**Vacuolar fusion protein MON1 (MON1), Saccharomyces cerevisiae**

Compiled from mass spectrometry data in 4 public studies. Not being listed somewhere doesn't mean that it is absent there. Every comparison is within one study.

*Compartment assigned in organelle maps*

• endosome	yeast cells

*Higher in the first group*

• 2 ug/ml tunicamycin (3 h) vs untreated, in whole-cell homogenate of Saccharomyces cerevisiae (strain SSY122) cells grown in SCD medium: quantified only in tunicamycin (n=3)

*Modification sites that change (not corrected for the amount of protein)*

• S130 phosphorylation (P53129): rapamycin for 1 h vs untreated, in npr1 deletion cells, in Saccharomyces cerevisiae cells grown in synthetic dextrose complete medium: 1.5x higher (n=3)
• S130 phosphorylation (P53129): 8 days of starvation vs exponential growth, both untreated, in Saccharomyces cerevisiae cells grown in SD medium: quantified only in day 8 untreated (n=3)
• S176 phosphorylation (P53129): rapamycin for 1 h vs untreated, in npr1 deletion cells, in Saccharomyces cerevisiae cells grown in synthetic dextrose complete medium: 1.9x higher (n=3)
• S176 phosphorylation (P53129): nitrogen starvation vs exponential growth, wild type, in Saccharomyces cerevisiae wild-type cells grown in synthetic dextrose complete medium: 1.8x higher (n=6)
• S62 phosphorylation (P53129): rapamycin for 1 h vs untreated, in npr1 deletion cells, in Saccharomyces cerevisiae cells grown in synthetic dextrose complete medium: 1.9x higher (n=3)
• S79 phosphorylation (P53129): nitrogen starvation vs exponential growth, wild type, in Saccharomyces cerevisiae wild-type cells grown in synthetic dextrose complete medium: 2.2x higher (n=6)
• S82 phosphorylation (P53129): nitrogen starvation vs exponential growth, wild type, in Saccharomyces cerevisiae wild-type cells grown in synthetic dextrose complete medium: 2x higher (n=6)